# Os02g0812400 – Translation initiation factor eIF2B subunit epsilon in Oryza sativa [A0A0P0VRG0]

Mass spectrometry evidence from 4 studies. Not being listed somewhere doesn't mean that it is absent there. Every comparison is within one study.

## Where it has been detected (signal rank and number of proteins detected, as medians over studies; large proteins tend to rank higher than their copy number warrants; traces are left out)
seed: #2700 of 6000 (1 study)
shoot: #2400 of 4300 (1 study)
shoot (Oryza sativa with Rhizoctonia solani): #2500 of 4300 (1 study)
leaf: #3300 of 7500 (3 studies, 2900 to 3600)